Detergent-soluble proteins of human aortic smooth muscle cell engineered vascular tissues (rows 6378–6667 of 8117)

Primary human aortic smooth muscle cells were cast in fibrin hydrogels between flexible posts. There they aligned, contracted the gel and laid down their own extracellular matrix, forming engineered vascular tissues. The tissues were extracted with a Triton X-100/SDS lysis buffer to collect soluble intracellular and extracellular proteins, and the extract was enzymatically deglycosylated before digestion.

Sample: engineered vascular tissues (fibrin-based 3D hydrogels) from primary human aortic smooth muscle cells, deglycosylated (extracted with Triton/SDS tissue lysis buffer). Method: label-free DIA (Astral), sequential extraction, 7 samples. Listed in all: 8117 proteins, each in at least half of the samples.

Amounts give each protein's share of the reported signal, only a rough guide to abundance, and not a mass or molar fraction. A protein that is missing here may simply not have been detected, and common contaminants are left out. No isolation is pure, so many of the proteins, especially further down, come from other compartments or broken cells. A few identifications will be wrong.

6378. IPO11, Importin-11 [Q9UI26]: 4.6 ppm
6379. NHEJ1, Non-homologous end-joining factor 1 [Q9H9Q4]: 4.6 ppm
6380. CYB561A3, Lysosomal membrane ascorbate-dependent ferrireductase CYB561A3 [Q8NBI2]: 4.6 ppm
6381. ARHGAP6, Rho GTPase-activating protein 6 [O43182]: 4.6 ppm
6382. C1orf50, Uncharacterized protein C1orf50 [Q9BV19]: 4.6 ppm
6383. RSAD1, Radical S-adenosyl methionine domain-containing protein 1, mitochondrial [Q9HA92]: 4.6 ppm
6384. ESF1, ESF1 homolog [Q9H501]: 4.6 ppm
6385. MACO1, Macoilin [Q2TLZ3]: 4.6 ppm
6386. PNISR, Arginine/serine-rich protein PNISR [Q8TF01]: 4.6 ppm
6387. NATD1, Protein NATD1 [Q8N6N6]: 4.6 ppm
6388. CGAS, Cyclic GMP-AMP synthase [Q8N884]: 4.6 ppm
6389. FOXRED2, FAD-dependent oxidoreductase domain-containing protein 2 [Q8IWF2]: 4.5 ppm
6390. MTFR1, Mitochondrial fission regulator 1 [Q15390]: 4.5 ppm
6391. BLOC1S2, Biogenesis of lysosome-related organelles complex 1 subunit 2 [Q6QNY1]: 4.5 ppm
6392. FHIP1B, FHF complex subunit HOOK-interacting protein 1B [Q8N612]: 4.5 ppm
6393. WWC3, Protein WWC3 [Q9ULE0]: 4.5 ppm
6394. AMZ2, Archaemetzincin-2 [Q86W34]: 4.5 ppm
6395. WBP1L, WW domain binding protein 1-like [Q9NX94]: 4.5 ppm
6396. CLEC16A, Protein CLEC16A [Q2KHT3]: 4.5 ppm
6397. TTC33, Tetratricopeptide repeat protein 33 [Q6PID6]: 4.5 ppm
6398. BLZF1, Golgin-45 [Q9H2G9]: 4.5 ppm
6399. NKRF, NF-kappa-B-repressing factor [A0AAG2UWQ9]: 4.5 ppm
6400. FES, Tyrosine-protein kinase Fes/Fps [P07332]: 4.5 ppm
6401. RHOBTB3, Rho-related BTB domain-containing protein 3 [O94955]: 4.5 ppm
6402. RRAD, GTP-binding protein RAD [P55042]: 4.5 ppm
6403. KLHDC8B, Kelch domain-containing protein 8B [Q8IXV7]: 4.5 ppm
6404. IFNAR1, Interferon alpha/beta receptor 1 [P17181]: 4.5 ppm
6405. DUSP22, Dual specificity protein phosphatase 22 [Q9NRW4]: 4.5 ppm
6406. SYF2, Pre-mRNA-splicing factor SYF2 [O95926]: 4.5 ppm
6407. CA9, Carbonic anhydrase 9 [Q16790]: 4.5 ppm
6408. RASA4, Ras GTPase-activating protein 4 [O43374]: 4.5 ppm
6409. ORM1, Alpha-1-acid glycoprotein 1 [P02763]: 4.5 ppm
6410. SHTN1, Shootin-1 [A0MZ66]: 4.5 ppm
6411. PCDHGB4, Protocadherin gamma-B4 [Q9UN71]: 4.5 ppm
6412. SLC26A11, Sodium-independent sulfate anion transporter [Q86WA9]: 4.5 ppm
6413. MTMR12, Myotubularin-related protein 12 [Q9C0I1]: 4.5 ppm
6414. SAMD8, Sphingomyelin synthase-related protein 1 [Q96LT4]: 4.5 ppm
6415. ADAMTSL1, ADAMTS-like protein 1 [Q8N6G6]: 4.5 ppm
6416. PABIR1, PPP2R1A-PPP2R2A-interacting phosphatase regulator 1 [Q96E09]: 4.5 ppm
6417. ATG4C, Cysteine protease ATG4C [Q96DT6]: 4.4 ppm
6418. LBP, Lipopolysaccharide-binding protein [P18428]: 4.4 ppm
6419. C3orf38, Uncharacterized protein C3orf38 [Q5JPI3]: 4.4 ppm
6420. ASF1A, Histone chaperone ASF1A [Q2KIG1]: 4.4 ppm
6421. ATN1, Atrophin-1 [P54259]: 4.4 ppm
6422. ZNF512B, Zinc finger protein 512B [Q96KM6]: 4.4 ppm
6423. AFF4, AF4/FMR2 family member 4 [Q9UHB7]: 4.4 ppm
6424. MYO19, Unconventional myosin-XIX [Q96H55]: 4.4 ppm
6425. NR2F2, COUP transcription factor 2 [P24468]: 4.4 ppm
6426. CABLES1, CDK5 and ABL1 enzyme substrate 1 [Q8TDN4]: 4.4 ppm
6427. GTF3C3, General transcription factor 3C polypeptide 3 [Q9Y5Q9]: 4.4 ppm
6428. RAB3IL1, Guanine nucleotide exchange factor for Rab-3A [Q8TBN0]: 4.4 ppm
6429. TMEM168, Transmembrane protein 168 [Q9H0V1]: 4.4 ppm
6430. TDRD7, Tudor domain-containing protein 7 [Q8NHU6]: 4.4 ppm
6431. PGAP1, GPI inositol-deacylase [Q75T13]: 4.4 ppm
6432. TPGS1, Tubulin polyglutamylase complex subunit 1 [Q6ZTW0]: 4.4 ppm
6433. PLEKHG5, Pleckstrin homology domain-containing family G member 5 [O94827]: 4.4 ppm
6434. RHOD, Rho-related GTP-binding protein RhoD [O00212]: 4.4 ppm
6435. TCTN1, Tectonic-1 [Q2MV58]: 4.4 ppm
6436. NOCT, Nocturnin [Q9UK39]: 4.4 ppm
6437. PRKD1, Serine/threonine-protein kinase D1 [Q15139]: 4.4 ppm
6438. GIGYF1, GRB10-interacting GYF protein 1 [O75420]: 4.4 ppm
6439. SARAF, Store-operated calcium entry-associated regulatory factor [Q96BY9]: 4.4 ppm
6440. CTF1, Cardiotrophin-1 [Q16619]: 4.4 ppm
6441. MTERF4, Transcription termination factor 4, mitochondrial [Q7Z6M4]: 4.4 ppm
6442. EFCAB14, EF-hand calcium-binding domain-containing protein 14 [O75071]: 4.4 ppm
6443. JOSD2, Josephin-2 [Q8TAC2]: 4.4 ppm
6444. ENO3, Beta-enolase [P13929]: 4.4 ppm
6445. CSNK1G1, Casein kinase I isoform gamma-1 [Q9HCP0]: 4.4 ppm
6446. FILIP1L, Filamin A-interacting protein 1-like [Q4L180]: 4.4 ppm
6447. AKAP1, A-kinase anchor protein 1, mitochondrial [Q92667]: 4.4 ppm
6448. RPAP2, Putative RNA polymerase II subunit B1 CTD phosphatase RPAP2 [Q8IXW5]: 4.4 ppm
6449. EIF1AD, Probable RNA-binding protein EIF1AD [Q8N9N8]: 4.4 ppm
6450. NSUN6, tRNA (cytosine(72)-C(5))-methyltransferase NSUN6 [Q8TEA1]: 4.4 ppm
6451. ZNF609, Zinc finger protein 609 [O15014]: 4.4 ppm
6452. RPP14, Ribonuclease P protein subunit p14 [O95059]: 4.4 ppm
6453. GRK5, G protein-coupled receptor kinase 5 [P34947]: 4.4 ppm
6454. TSPAN14, Tetraspanin-14 [Q8NG11]: 4.4 ppm
6455. RAB20, Ras-related protein Rab-20 [Q9NX57]: 4.4 ppm
6456. KLHL42, Kelch-like protein 42 [Q9P2K6]: 4.4 ppm
6457. APOL1, Apolipoprotein L1 [O14791]: 4.3 ppm
6458. MAPDA, N6-Methyl-AMP deaminase [Q6DHV7]: 4.3 ppm
6459. NSMCE2, E3 SUMO-protein ligase NSE2 [Q96MF7]: 4.3 ppm
6460. BANP, Protein BANP [Q0VCW3]: 4.3 ppm
6461. FAM43A, Protein FAM43A [Q8N2R8]: 4.3 ppm
6462. WWC2, Protein WWC2 [Q6AWC2]: 4.3 ppm
6463. MAGED4, Melanoma-associated antigen D4 [Q96JG8]: 4.3 ppm
6464. ARSL, Arylsulfatase L [P51690]: 4.3 ppm
6465. CWC22, Pre-mRNA-splicing factor CWC22 homolog [Q9HCG8]: 4.3 ppm
6466. VMA12, Vacuolar ATPase assembly protein VMA12 [Q8N511]: 4.3 ppm
6467. NOL8, Nucleolar protein 8 [Q76FK4]: 4.3 ppm
6468. CRISPLD2, Cysteine-rich secretory protein LCCL domain-containing 2 [Q9H0B8]: 4.3 ppm
6469. CALCOCO2, Calcium-binding and coiled-coil domain-containing protein 2 [Q13137]: 4.3 ppm
6470. GEMIN4, Gem-associated protein 4 [P57678]: 4.3 ppm
6471. XPR1, Solute carrier family 53 member 1 [Q9UBH6]: 4.3 ppm
6472. SUSD2, Sushi domain-containing protein 2 [Q9UGT4]: 4.3 ppm
6473. MSANTD2, Myb/SANT-like DNA-binding domain-containing protein 2 [Q6P1R3]: 4.3 ppm
6474. SNIP1, Smad nuclear-interacting protein 1 [Q8TAD8]: 4.3 ppm
6475. MOSPD1, Motile sperm domain-containing protein 1 [Q2T9W7]: 4.3 ppm
6476. FAM234B, Protein FAM234B [A2RU67]: 4.3 ppm
6477. BCL3, B-cell lymphoma 3 protein [P20749]: 4.3 ppm
6478. ASAP3, Arf-GAP with SH3 domain, ANK repeat and PH domain-containing protein 3 [Q8TDY4]: 4.3 ppm
6479. PDRG1, p53 and DNA damage-regulated protein 1 [Q148L7]: 4.3 ppm
6480. TSPYL5, Testis-specific Y-encoded-like protein 5 [Q86VY4]: 4.3 ppm
6481. NANP, N-acylneuraminate-9-phosphatase [Q8TBE9]: 4.3 ppm
6482. ZCCHC4, rRNA N(6)-adenosine-methyltransferase ZCCHC4 [Q9H5U6]: 4.3 ppm
6483. PRKD3, Serine/threonine-protein kinase D3 [O94806]: 4.3 ppm
6484. ADCY9, Adenylate cyclase type 9 [O60503]: 4.3 ppm
6485. WBP4, WW domain-binding protein 4 [O75554]: 4.3 ppm
6486. ARID5B, AT-rich interactive domain-containing protein 5B [Q14865]: 4.3 ppm
6487. ZDHHC21, Palmitoyltransferase ZDHHC21 [Q8IVQ6]: 4.3 ppm
6488. KAT7, Histone acetyltransferase KAT7 [O95251]: 4.3 ppm
6489. SLC37A4, Glucose-6-phosphate exchanger SLC37A4 [O43826]: 4.3 ppm
6490. LLPH, Protein LLP homolog [Q9BRT6]: 4.3 ppm
6491. METTL16, RNA N(6)-adenosine-methyltransferase METTL16 [Q86W50]: 4.3 ppm
6492. DOCK10, Dedicator of cytokinesis protein 10 [Q96BY6]: 4.3 ppm
6493. IFT70A, Intraflagellar transport protein 70A [Q86WT1]: 4.3 ppm
6494. UPP1, Uridine phosphorylase 1 [Q16831]: 4.3 ppm
6495. KIAA0513, Uncharacterized protein KIAA0513 [O60268]: 4.3 ppm
6496. CTCF, Transcriptional repressor CTCF [P49711]: 4.3 ppm
6497. TOE1, Target of EGR1 protein 1 [Q96GM8]: 4.3 ppm
6498. POLG, DNA polymerase subunit gamma-1 [P54098]: 4.3 ppm
6499. SLC9A8, Sodium/hydrogen exchanger 8 [Q9Y2E8]: 4.3 ppm
6500. SLC7A6, Y+L amino acid transporter 2 [Q92536]: 4.2 ppm
6501. CLK4, Dual specificity protein kinase CLK4 [Q9HAZ1]: 4.2 ppm
6502. TULP3, Tubby-related protein 3 [O75386]: 4.2 ppm
6503. MED31, Mediator of RNA polymerase II transcription subunit 31 [Q9Y3C7]: 4.2 ppm
6504. DSE, Dermatan-sulfate epimerase [Q9UL01]: 4.2 ppm
6505. SLC30A5, Proton-coupled zinc antiporter SLC30A5 [Q8TAD4]: 4.2 ppm
6506. HOMEZ, Homeobox and leucine zipper protein Homez [Q8IX15]: 4.2 ppm
6507. ZWILCH, Protein zwilch homolog [Q9H900]: 4.2 ppm
6508. CP, Ceruloplasmin [P00450]: 4.2 ppm
6509. ARHGAP5, Rho GTPase-activating protein 5 [Q13017]: 4.2 ppm
6510. SLC22A23, Solute carrier family 22 member 23 [A1A5C7]: 4.2 ppm
6511. CFAP298, Cilia- and flagella-associated protein 298 [P57076]: 4.2 ppm
6512. WDR73, Integrator complex assembly factor WDR73 [Q6P4I2]: 4.2 ppm
6513. NOL10, Nucleolar protein 10 [Q9BSC4]: 4.2 ppm
6514. PTPN14, Tyrosine-protein phosphatase non-receptor type 14 [Q15678]: 4.2 ppm
6515. CAND2, Cullin-associated NEDD8-dissociated protein 2 [O75155]: 4.2 ppm
6516. SNX16, Sorting nexin-16 [P57768]: 4.2 ppm
6517. CD14, Monocyte differentiation antigen CD14 [P08571]: 4.2 ppm
6518. ALKBH3, Alpha-ketoglutarate-dependent dioxygenase alkB homolog 3 [Q96Q83]: 4.2 ppm
6519. PPAN, Suppressor of SWI4 1 homolog [Q9NQ55]: 4.2 ppm
6520. MGARP, Protein MGARP [Q8TDB4]: 4.2 ppm
6521. SPRYD3, SPRY domain-containing protein 3 [Q8NCJ5]: 4.2 ppm
6522. POLR3A, DNA-directed RNA polymerase III subunit RPC1 [O14802]: 4.2 ppm
6523. PFKFB4, 6-phosphofructo-2-kinase/fructose-2,6-bisphosphatase 4 [Q16877]: 4.2 ppm
6524. VIRMA, Protein virilizer homolog [Q69YN4]: 4.2 ppm
6525. POLR2D, DNA-directed RNA polymerase II subunit RPB4 [O15514]: 4.2 ppm
6526. CAAP1, Caspase activity and apoptosis inhibitor 1 [Q9H8G2]: 4.2 ppm
6527. NKIRAS1, NF-kappa-B inhibitor-interacting Ras-like protein 1 [Q9NYS0]: 4.2 ppm
6528. RFTN2, Raftlin-2 [Q52LD8]: 4.2 ppm
6529. ARSD, Arylsulfatase D [P51689]: 4.2 ppm
6530. OSCP1, Protein OSCP1 [Q8WVF1]: 4.1 ppm
6531. PDLIM3, PDZ and LIM domain protein 3 [Q53GG5]: 4.1 ppm
6532. TRAF3IP1, TRAF3-interacting protein 1 [Q8TDR0]: 4.1 ppm
6533. MEGF8, Multiple epidermal growth factor-like domains protein 8 [Q7Z7M0]: 4.1 ppm
6534. TGFBR1, TGF-beta receptor type-1 [O46680]: 4.1 ppm
6535. GPAT3, Glycerol-3-phosphate acyltransferase 3 [Q53EU6]: 4.1 ppm
6536. CLN8, Protein CLN8 [Q9UBY8]: 4.1 ppm
6537. C1QA, Complement C1q subcomponent subunit A [P02745]: 4.1 ppm
6538. ACOT11, Acyl-coenzyme A thioesterase 11 [Q8WXI4]: 4.1 ppm
6539. DHDDS, Dehydrodolichyl diphosphate synthase complex subunit DHDDS [Q86SQ9]: 4.1 ppm
6540. SP1, Transcription factor Sp1 [P08047]: 4.1 ppm
6541. ZNF512, Zinc finger protein 512 [Q96ME7]: 4.1 ppm
6542. SLC5A6, Sodium-dependent multivitamin transporter [Q9Y289]: 4.1 ppm
6543. RNF34, E3 ubiquitin-protein ligase RNF34 [Q969K3]: 4.1 ppm
6544. PGLYRP2, N-acetylmuramoyl-L-alanine amidase [Q96PD5]: 4.1 ppm
6545. GTF2E1, General transcription factor IIE subunit 1 [P29083]: 4.1 ppm
6546. KHNYN, Protein KHNYN [O15037]: 4.1 ppm
6547. ABCC10, ATP-binding cassette sub-family C member 10 [Q5T3U5]: 4.1 ppm
6548. PDE7B, 3',5'-cyclic-AMP phosphodiesterase 7B [Q9NP56]: 4.1 ppm
6549. URGCP, Up-regulator of cell proliferation [Q8TCY9]: 4.1 ppm
6550. PPP1R37, Protein phosphatase 1 regulatory subunit 37 [O75864]: 4.1 ppm
6551. SLC22A5, Organic cation/carnitine transporter 2 [O76082]: 4.1 ppm
6552. PLBD1, Phospholipase B-like 1 [Q6P4A8]: 4.1 ppm
6553. PPFIBP2, Liprin-beta-2 [Q8ND30]: 4.1 ppm
6554. MIEF1, Mitochondrial dynamics protein MIEF1 [Q9NQG6]: 4.1 ppm
6555. R3HDM2, R3H domain-containing protein 2 [A0JNC2]: 4.1 ppm
6556. GAN, Gigaxonin [Q9H2C0]: 4.1 ppm
6557. MED6, Mediator of RNA polymerase II transcription subunit 6 [O75586]: 4.1 ppm
6558. MRTFA, Myocardin-related transcription factor A [Q969V6]: 4.1 ppm
6559. AMN1, Protein AMN1 homolog [Q8IY45]: 4.1 ppm
6560. TLK2, Serine/threonine-protein kinase tousled-like 2 [Q86UE8]: 4.1 ppm
6561. RNF2, E3 ubiquitin-protein ligase RING2 [Q99496]: 4.1 ppm
6562. RPS6KB2, Ribosomal protein S6 kinase beta-2 [Q9UBS0]: 4.1 ppm
6563. TRAF3IP2, E3 ubiquitin ligase TRAF3IP2 [O43734]: 4.1 ppm
6564. SH3BP2, SH3 domain-binding protein 2 [P78314]: 4.1 ppm
6565. SOWAHC, Ankyrin repeat domain-containing protein SOWAHC [Q53LP3]: 4.1 ppm
6566. EXTL3, Exostosin-like 3 [O43909]: 4.1 ppm
6567. THAP11, THAP domain-containing protein 11 [A5PKF5]: 4.1 ppm
6568. ADAMTS4, A disintegrin and metalloproteinase with thrombospondin motifs 4 [O75173]: 4.1 ppm
6569. MAPKAP1, Target of rapamycin complex 2 subunit MAPKAP1 [Q9BPZ7]: 4 ppm
6570. BLTP1, Bridge-like lipid transfer protein family member 1 [Q2LD37]: 4 ppm
6571. PFKFB3, 6-phosphofructo-2-kinase/fructose-2,6-bisphosphatase 3 [Q16875]: 4 ppm
6572. KBTBD4, Kelch repeat and BTB domain-containing protein 4 [Q9NVX7]: 4 ppm
6573. CASP9, Caspase-9 [P55211]: 4 ppm
6574. MEN1, Menin [O00255]: 4 ppm
6575. MTRR, Methionine synthase reductase [Q9UBK8]: 4 ppm
6576. ITGA10, Integrin alpha-10 [O75578]: 4 ppm
6577. DHX34, Probable ATP-dependent RNA helicase DHX34 [Q14147]: 4 ppm
6578. EED, Polycomb protein EED [O75530]: 4 ppm
6579. SYT7, Synaptotagmin-7 [O43581]: 4 ppm
6580. NGDN, Neuroguidin [Q8NEJ9]: 4 ppm
6581. KIF16B, Kinesin-like protein KIF16B [Q96L93]: 4 ppm
6582. PLD2, Phospholipase D2 [O14939]: 4 ppm
6583. ANGEL2, Protein angel homolog 2 [Q5VTE6]: 4 ppm
6584. ROGDI, Protein rogdi homolog [Q9GZN7]: 4 ppm
6585. MATN2, Matrilin-2 [O00339]: 4 ppm
6586. CASP10, Caspase-10 [Q92851]: 4 ppm
6587. EVC, EvC complex member EVC [P57679]: 4 ppm
6588. RNF24, RING finger protein 24 [Q9Y225]: 4 ppm
6589. PLA2G12A, Group XIIA secretory phospholipase A2 [Q9BZM1]: 4 ppm
6590. ELP6, Elongator complex protein 6 [Q0PNE2]: 4 ppm
6591. MIB2, E3 ubiquitin-protein ligase MIB2 [Q96AX9]: 4 ppm
6592. MARF1, Meiosis regulator and mRNA stability factor 1 [Q9Y4F3]: 4 ppm
6593. DAXX, Death domain-associated protein 6 [Q9UER7]: 4 ppm
6594. TXNL4B, Thioredoxin-like protein 4B [Q9NX01]: 4 ppm
6595. MTA1, Metastasis-associated protein MTA1 [Q13330]: 4 ppm
6596. GGT3P/GGT1, Putative glutathione hydrolase 3 proenzyme [A6NGU5]: 4 ppm
6597. DGKH, Diacylglycerol kinase eta [Q86XP1]: 4 ppm
6598. MARS2, Methionine--tRNA ligase, mitochondrial [Q96GW9]: 4 ppm
6599. ADGRG1, Adhesion G-protein coupled receptor G1 [Q9Y653]: 4 ppm
6600. DOCK4, Dedicator of cytokinesis protein 4 [Q8N1I0]: 4 ppm
6601. CCDC97, Coiled-coil domain-containing protein 97 [Q96F63]: 4 ppm
6602. RMND5A, E3 ubiquitin-protein transferase RMND5A [Q9H871]: 4 ppm
6603. GNG11, Guanine nucleotide-binding protein G(I)/G(S)/G(O) subunit gamma-11 [P61952]: 4 ppm
6604. HDAC8, Histone deacetylase 8 [Q9BY41]: 4 ppm
6605. IFNGR1, Interferon gamma receptor 1 [P15260]: 4 ppm
6606. METTL17, Ribosome assembly protein METTL17, mitochondrial [Q9H7H0]: 4 ppm
6607. GAB2, GRB2-associated-binding protein 2 [Q9UQC2]: 4 ppm
6608. DPYSL4, Dihydropyrimidinase-related protein 4 [O14531]: 3.9 ppm
6609. TAF4, Transcription initiation factor TFIID subunit 4 [O00268]: 3.9 ppm
6610. HIGD1A, HIG1 domain family member 1A, mitochondrial [Q9Y241]: 3.9 ppm
6611. RGL1, Ral guanine nucleotide dissociation stimulator-like 1 [Q9NZL6]: 3.9 ppm
6612. DACT3, Dapper homolog 3 [Q96B18]: 3.9 ppm
6613. SLFN11, Schlafen family member 11 [Q7Z7L1]: 3.9 ppm
6614. PPP1R16A, Protein phosphatase 1 regulatory subunit 16A [Q96I34]: 3.9 ppm
6615. ESS2, Splicing factor ESS-2 homolog [Q96DF8]: 3.9 ppm
6616. YPEL5, Protein yippee-like 5 [P62699]: 3.9 ppm
6617. ANAPC16, Anaphase-promoting complex subunit 16 [Q58DR0]: 3.9 ppm
6618. KBTBD2, Kelch repeat and BTB domain-containing protein 2 [Q8IY47]: 3.9 ppm
6619. ENTR1, Endosome-associated-trafficking regulator 1 [Q96C92]: 3.9 ppm
6620. SZT2, KICSTOR complex protein SZT2 [Q5T011]: 3.9 ppm
6621. STK16, Serine/threonine-protein kinase 16 [O75716]: 3.9 ppm
6622. TRIT1, tRNA dimethylallyltransferase [Q9H3H1]: 3.9 ppm
6623. ASB6, Ankyrin repeat and SOCS box protein 6 [Q9NWX5]: 3.9 ppm
6624. LRP8, Low-density lipoprotein receptor-related protein 8 [Q14114]: 3.9 ppm
6625. ZFYVE27, Protrudin [Q5T4F4]: 3.9 ppm
6626. RBM6, RNA-binding protein 6 [P78332]: 3.9 ppm
6627. AADAC, Arylacetamide deacetylase [P22760]: 3.9 ppm
6628. SLC8A1, Sodium/calcium exchanger 1 [P32418]: 3.9 ppm
6629. ARMC5, Armadillo repeat-containing protein 5 [Q96C12]: 3.9 ppm
6630. CARMIL2, Capping protein, Arp2/3 and myosin-I linker protein 2 [Q6F5E8]: 3.9 ppm
6631. ZCRB1, Zinc finger CCHC-type and RNA-binding motif-containing protein 1 [Q8TBF4]: 3.9 ppm
6632. CASC3, Protein CASC3 [O15234]: 3.9 ppm
6633. AMMECR1, Nuclear protein AMMECR1 [Q9Y4X0]: 3.9 ppm
6634. ZMYND8, MYND-type zinc finger-containing chromatin reader ZMYND8 [Q9ULU4]: 3.9 ppm
6635. RNPC3, RNA-binding region-containing protein 3 [Q96LT9]: 3.9 ppm
6636. PECAM1, Platelet endothelial cell adhesion molecule [P16284]: 3.9 ppm
6637. ELP5, Elongator complex protein 5 [Q8TE02]: 3.9 ppm
6638. HAUS4, HAUS augmin-like complex subunit 4 [Q9H6D7]: 3.9 ppm
6639. TAF5L, TAF5-like RNA polymerase II p300/CBP-associated factor-associated factor 65 kDa subunit 5L [O75529]: 3.9 ppm
6640. RBM24/RBM38, RNA-binding protein 24 [Q9BX46]: 3.9 ppm
6641. USP25, Ubiquitin carboxyl-terminal hydrolase 25 [Q9UHP3]: 3.9 ppm
6642. TSEN2, tRNA-splicing endonuclease subunit Sen2 [Q8NCE0]: 3.9 ppm
6643. TMTC4, Protein O-mannosyl-transferase TMTC4 [Q5T4D3]: 3.9 ppm
6644. BHLHE40, Class E basic helix-loop-helix protein 40 [O14503]: 3.9 ppm
6645. KPTN, KICSTOR complex protein kaptin [Q9Y664]: 3.9 ppm
6646. PLEKHJ1, Pleckstrin homology domain-containing family J member 1 [Q9NW61]: 3.9 ppm
6647. TYK2, Non-receptor tyrosine-protein kinase TYK2 [P29597]: 3.9 ppm
6648. NKAP, NF-kappa-B-activating protein [Q8N5F7]: 3.9 ppm
6649. FAM32A, Protein FAM32A [A6QR31]: 3.9 ppm
6650. ABHD6, Monoacylglycerol lipase ABHD6 [Q9BV23]: 3.9 ppm
6651. SEMA4B, Semaphorin-4B [Q9NPR2]: 3.9 ppm
6652. NSD3, Histone-lysine N-methyltransferase NSD3 [Q9BZ95]: 3.8 ppm
6653. KLHL21, Kelch-like protein 21 [Q08DS0]: 3.8 ppm
6654. SAMD1, Sterile alpha motif domain-containing protein 1 [Q6SPF0]: 3.8 ppm
6655. ARL5B, ADP-ribosylation factor-like protein 5B [Q96KC2]: 3.8 ppm
6656. NSA2, Ribosome biogenesis protein NSA2 homolog [O95478]: 3.8 ppm
6657. C9orf72, Guanine nucleotide exchange factor C9orf72 [Q96LT7]: 3.8 ppm
6658. LURAP1L, Leucine rich adaptor protein 1-like [Q8IV03]: 3.8 ppm
6659. LRP12, Low-density lipoprotein receptor-related protein 12 [Q9Y561]: 3.8 ppm
6660. HERC2, E3 ubiquitin-protein ligase HERC2 [O95714]: 3.8 ppm
6661. TGFBR3, Transforming growth factor beta receptor type 3 [Q03167]: 3.8 ppm
6662. CA13, Carbonic anhydrase 13 [Q8N1Q1]: 3.8 ppm
6663. RFX5, DNA-binding protein RFX5 [P48382]: 3.8 ppm
6664. CREB3L1, Cyclic AMP-responsive element-binding protein 3-like protein 1 [Q96BA8]: 3.8 ppm
6665. SERPINI1, Neuroserpin [Q99574]: 3.8 ppm
6666. PNPLA2, Patatin-like phospholipase domain-containing protein 2 [Q96AD5]: 3.8 ppm
6667. NCCRP1, F-box only protein 50 [Q6ZVX7]: 3.8 ppm